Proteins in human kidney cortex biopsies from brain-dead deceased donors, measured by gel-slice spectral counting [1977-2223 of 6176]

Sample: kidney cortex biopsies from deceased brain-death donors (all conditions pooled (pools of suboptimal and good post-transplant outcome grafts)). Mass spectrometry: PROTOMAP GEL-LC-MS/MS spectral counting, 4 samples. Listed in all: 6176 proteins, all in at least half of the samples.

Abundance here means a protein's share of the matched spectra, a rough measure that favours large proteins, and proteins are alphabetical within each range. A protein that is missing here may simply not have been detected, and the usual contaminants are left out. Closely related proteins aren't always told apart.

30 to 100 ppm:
- ABCC2 ATP-binding cassette sub-family C member 2
- ABCE1 ATP-binding cassette sub-family E member 1
- ABRACL Costars family protein ABRACL
- ACADL Long-chain specific acyl-CoA dehydrogenase, mitochondrial
- ACBD5 Acyl-CoA-binding domain-containing protein 5
- ACSS2 Acetyl-coenzyme A synthetase, cytoplasmic
- ADHFE1 Hydroxyacid-oxoacid transhydrogenase, mitochondrial
- ADSL Adenylosuccinate lyase
- AGPS Alkyldihydroxyacetonephosphate synthase, peroxisomal
- ALDOC Fructose-bisphosphate aldolase C
- ANXA13 Annexin A13
- AP1S1 AP-1 complex subunit sigma-1A
- APOL2 Apolipoprotein L2
- APPL2 DCC-interacting protein 13-beta
- ARF6 ADP-ribosylation factor 6
- ARFGAP2 ADP-ribosylation factor GTPase-activating protein 2
- ARFIP1 Arfaptin-1
- ARHGEF16 Rho guanine nucleotide exchange factor 16
- ARL6IP1 ADP-ribosylation factor-like protein 6-interacting protein 1
- ARSL Arylsulfatase L
- ATP5PF ATP synthase peripheral stalk subunit F6, mitochondrial
- ATP6V0D1 V-type proton ATPase subunit d 1
- B2M Beta-2-microglobulin
- BAG6 Large proline-rich protein BAG6
- BANF1 Barrier-to-autointegration factor
- BASP1 Brain acid soluble protein 1
- BCKDHB 2-oxoisovalerate dehydrogenase subunit beta, mitochondrial
- BUB3 Mitotic checkpoint protein BUB3
- C1R Complement C1r subcomponent
- CA4 Carbonic anhydrase 4
- CAPS Calcyphosin
- CAPZA1 F-actin-capping protein subunit alpha-1
- CAVIN2 Caveolae-associated protein 2
- CBX1 Chromobox protein homolog 1
- CBX3 Chromobox protein homolog 3
- CD151 CD151 antigen
- CDC5L Cell division cycle 5-like protein
- CFI Complement factor I
- CLIC5 Chloride intracellular channel protein 5
- CLPP ATP-dependent Clp protease proteolytic subunit, mitochondrial
- COG1 Conserved oligomeric Golgi complex subunit 1
- COMMD9 COMM domain-containing protein 9
- COPS7A COP9 signalosome complex subunit 7a
- CORO7 Coronin-7
- COX7A2L Cytochrome c oxidase subunit 7A2-like, mitochondrial
- COX7B Cytochrome c oxidase subunit 7B, mitochondrial
- CST3 Cystatin-C
- CYP17A1 Steroid 17-alpha-hydroxylase/17,20 lyase
- CYRIB CYFIP-related Rac1 interactor B
- D2HGDH D-2-hydroxyglutarate dehydrogenase, mitochondrial
- DAO D-amino-acid oxidase
- DAP3 Small ribosomal subunit protein mS29
- DDX6 Probable ATP-dependent RNA helicase DDX6
- DHX29 ATP-dependent RNA helicase DHX29
- DNAJA2 DnaJ homolog subfamily A member 2
- DNAJC3 DnaJ homolog subfamily C member 3
- DNAJC7 DnaJ homolog subfamily C member 7
- DPYD Dihydropyrimidine dehydrogenase [NADP(+)]
- DSG2 Desmoglein-2
- DTYMK Thymidylate kinase
- DYNC1LI2 Cytoplasmic dynein 1 light intermediate chain 2
- DYNLL2 Dynein light chain 2, cytoplasmic
- EEFSEC Selenocysteine-specific elongation factor
- EIF1AX Eukaryotic translation initiation factor 1A, X-chromosomal
- EIF2A Eukaryotic translation initiation factor 2A
- EIF3M Eukaryotic translation initiation factor 3 subunit M
- EIF4A2 Eukaryotic initiation factor 4A-II
- EIF4E Eukaryotic translation initiation factor 4E
- EMCN Endomucin
- EPB41L5 Band 4.1-like protein 5
- EPN1 Epsin-1
- EXOC8 Exocyst complex component 8
- FCHO2 F-BAR domain only protein 2
- FDPS Farnesyl pyrophosphate synthase
- FDX1 Adrenodoxin, mitochondrial
- FHIT Bis(5'-adenosyl)-triphosphatase
- FHL2 Four and a half LIM domains protein 2
- FMO4 Dimethylaniline monooxygenase [N-oxide-forming] 4
- FN3KRP Ketosamine-3-kinase
- FNBP1L Formin-binding protein 1-like
- FUCA1 Tissue alpha-L-fucosidase
- FUNDC2 FUN14 domain-containing protein 2
- GALNT2 Polypeptide N-acetylgalactosaminyltransferase 2
- GBA1 Lysosomal acid glucosylceramidase
- GET3 ATPase GET3
- GLRX3 Glutaredoxin-3
- GLYR1 Cytokine-like nuclear factor N-PAC
- GMPPB Mannose-1-phosphate guanylyltransferase catalytic subunit beta
- GMPS GMP synthase [glutamine-hydrolyzing]
- GNA13 Guanine nucleotide-binding protein subunit alpha-13
- GNAI3 Guanine nucleotide-binding protein G(i) subunit alpha-3
- GOLGA2 Golgin subfamily A member 2
- GORASP2 Golgi reassembly-stacking protein 2
- GRB2 Growth factor receptor-bound protein 2
- H2AC21 Histone H2A type 2-B
- HBD Hemoglobin subunit delta
- HCLS1 Hematopoietic lineage cell-specific protein
- HDDC3 Guanosine-3',5'-bis(diphosphate) 3'-pyrophosphohydrolase MESH1
- HEBP2 Heme-binding protein 2
- HLA-B HLA class I histocompatibility antigen, B alpha chain
- HM13 Signal peptide peptidase
- HMGN1 Non-histone chromosomal protein HMG-14
- HOOK3 Protein Hook homolog 3
- HTRA2 Serine protease HTRA2, mitochondrial
- IAH1 Isoamyl acetate-hydrolyzing esterase 1 homolog
- ITSN1 Intersectin-1
- LAMA4 Laminin subunit alpha-4
- LAMP2 Lysosome-associated membrane glycoprotein 2
- LEMD2 LEM domain-containing protein 2
- LMAN2 Vesicular integral-membrane protein VIP36
- LYPLA2 Acyl-protein thioesterase 2
- MAGED2 Melanoma-associated antigen D2
- MANF Mesencephalic astrocyte-derived neurotrophic factor
- MCAM Cell surface glycoprotein MUC18
- MCTS1 Malignant T-cell-amplified sequence 1
- ME3 NADP-dependent malic enzyme, mitochondrial
- MECR Enoyl-[acyl-carrier-protein] reductase, mitochondrial
- MESD LRP chaperone MESD
- MICOS13 MICOS complex subunit MIC13
- MMAA Methylmalonic aciduria type A protein, mitochondrial
- MOCS1 Molybdenum cofactor biosynthesis protein 1
- MRE11 Double-strand break repair protein MRE11
- MRPL2 Large ribosomal subunit protein uL2m
- MRPL22 Large ribosomal subunit protein uL22m
- MRPS2 Small ribosomal subunit protein uS2m
- MRPS7 Small ribosomal subunit protein uS7m
- MTDH Protein LYRIC
- MTM1 Myotubularin
- MTX1 Metaxin-1
- MYDGF Myeloid-derived growth factor
- MYG1 MYG1 exonuclease
- NAPG Gamma-soluble NSF attachment protein
- NCBP1 Nuclear cap-binding protein subunit 1
- NCLN BOS complex subunit NCLN
- NDUFAB1 Acyl carrier protein, mitochondrial
- NEDD4L E3 ubiquitin-protein ligase NEDD4-like
- NME1 Nucleoside diphosphate kinase A
- NMT1 Glycylpeptide N-tetradecanoyltransferase 1
- NOP56 Nucleolar protein 56
- NRP1 Neuropilin-1
- NSUN2 RNA cytosine C(5)-methyltransferase NSUN2
- NT5DC1 5'-nucleotidase domain-containing protein 1
- NUP214 Nuclear pore complex protein Nup214
- NUP98 Nuclear pore complex protein Nup98-Nup96
- OPA3 Optic atrophy 3 protein
- ORM2 Alpha-1-acid glycoprotein 2
- OSBPL9 Oxysterol-binding protein-related protein 9
- P0DOX2 Immunoglobulin alpha-2 heavy chain
- PABPC4 Polyadenylate-binding protein 4
- PALS1 Protein PALS1
- PCNA Proliferating cell nuclear antigen
- PDK2 [Pyruvate dehydrogenase (acetyl-transferring)] kinase isozyme 2, mitochondrial
- PFDN2 Prefoldin subunit 2
- PGM3 Phosphoacetylglucosamine mutase
- POLDIP3 Polymerase delta-interacting protein 3
- PPCS Phosphopantothenate--cysteine ligase
- PPFIBP1 Liprin-beta-1
- PPM1A Protein phosphatase 1A
- PPM1G Protein phosphatase 1G
- PPP2R2A Serine/threonine-protein phosphatase 2A 55 kDa regulatory subunit B alpha isoform
- PPT1 Palmitoyl-protein thioesterase 1
- PRKAA1 5'-AMP-activated protein kinase catalytic subunit alpha-1
- PRKAA2 5'-AMP-activated protein kinase catalytic subunit alpha-2
- PSMB6 Proteasome subunit beta type-6
- PSMB8 Proteasome subunit beta type-8
- PSMD14 26S proteasome non-ATPase regulatory subunit 14
- PSMD4 26S proteasome non-ATPase regulatory subunit 4
- PSMD8 26S proteasome non-ATPase regulatory subunit 8
- PTGDS Prostaglandin-H2 D-isomerase
- PTGES3 Prostaglandin E synthase 3
- PTGR2 Prostaglandin reductase 2
- PTMS Parathymosin
- PTPA Serine/threonine-protein phosphatase 2A activator
- PUF60 Poly(U)-binding-splicing factor PUF60
- RAB5A Ras-related protein Rab-5A
- RABEP1 Rab GTPase-binding effector protein 1
- RANBP1 Ran-specific GTPase-activating protein
- RANGAP1 Ran GTPase-activating protein 1
- RAP1GAP Rap1 GTPase-activating protein 1
- RBM3 RNA-binding protein 3
- RECQL ATP-dependent DNA helicase Q1
- REXO2 Oligoribonuclease, mitochondrial
- RMDN1 Regulator of microtubule dynamics protein 1
- RPL27A Large ribosomal subunit protein uL15
- RPL29 Large ribosomal subunit protein eL29
- RPL34 Large ribosomal subunit protein eL34
- RPS29 Small ribosomal subunit protein uS14
- S100A2 Protein S100-A2
- SAR1A Small COPII coat GTPase SAR1A
- SEC11A Signal peptidase complex catalytic subunit SEC11A
- SERPINB9 Serpin B9
- SERPINF2 Alpha-2-antiplasmin
- SFXN5 Sideroflexin-5
- SH3GLB2 Endophilin-B2
- SLC13A2 Solute carrier family 13 member 2
- SLC25A22 Mitochondrial glutamate carrier 1
- SLC35A4 SLC35A4 upstream open reading frame protein
- SLC43A2 Large neutral amino acids transporter small subunit 4
- SLCO4C1 Solute carrier organic anion transporter family member 4C1
- SNRPA U1 small nuclear ribonucleoprotein A
- SNRPD1 Small nuclear ribonucleoprotein Sm D1
- SNRPE Small nuclear ribonucleoprotein E
- SNRPGP15 Putative small nuclear ribonucleoprotein G-like protein 15
- SNTB2 Beta-2-syntrophin
- SNX17 Sorting nexin-17
- SORT1 Sortilin
- SPART Spartin
- SRP54 Signal recognition particle subunit SRP54
- SRPRA Signal recognition particle receptor subunit alpha
- STAG2 Cohesin subunit SA-2
- STK24 Serine/threonine-protein kinase 24
- STX12 Syntaxin-12
- SUB1 Activated RNA polymerase II transcriptional coactivator p15
- SVIL Supervillin
- SWAP70 Switch-associated protein 70
- SYAP1 Synapse-associated protein 1
- TBCE Tubulin-specific chaperone E
- TCEA1 Transcription elongation factor A protein 1
- TGOLN2 Trans-Golgi network integral membrane protein 2
- THUMPD1 THUMP domain-containing protein 1
- THY1 Thy-1 membrane glycoprotein
- TIMMDC1 Complex I assembly factor TIMMDC1, mitochondrial
- TMED9 Transmembrane emp24 domain-containing protein 9
- TMEM11 Transmembrane protein 11, mitochondrial
- TMEM126A Transmembrane protein 126A
- TMEM245 Transmembrane protein 245
- TOLLIP Toll-interacting protein
- TP53I3 Quinone oxidoreductase PIG3
- TPM3 Tropomyosin alpha-3 chain
- TRIP10 Cdc42-interacting protein 4
- TRMT10C tRNA methyltransferase 10 homolog C
- TSFM Elongation factor Ts, mitochondrial
- TWF2 Twinfilin-2
- TXNL1 Thioredoxin-like protein 1
- UBE2M NEDD8-conjugating enzyme Ubc12
- UBXN4 UBX domain-containing protein 4
- UFC1 Ubiquitin-fold modifier-conjugating enzyme 1
- UFD1 Ubiquitin recognition factor in ER-associated degradation protein 1
- UMPS Uridine 5'-monophosphate synthase
- USP15 Ubiquitin carboxyl-terminal hydrolase 15
- VARS2 Valine--tRNA ligase, mitochondrial
- WARS2 Tryptophan--tRNA ligase, mitochondrial
- WASF2 Actin-binding protein WASF2
- WDR11 WD repeat-containing protein 11
- XYLB Xylulose kinase
- ZMPSTE24 CAAX prenyl protease 1 homolog
- ZW10 Centromere/kinetochore protein zw10 homolog